**Dystrobrevin (dtng), Danio rerio**

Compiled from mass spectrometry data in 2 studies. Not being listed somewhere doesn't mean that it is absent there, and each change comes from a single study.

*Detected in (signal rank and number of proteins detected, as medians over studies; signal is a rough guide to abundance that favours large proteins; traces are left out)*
* ventricle	rank 890 of 5000 (1 study)
* atrium	rank 1100 of 5300 (1 study)
* larval trunk	rank 2100 of 5700 (1 study)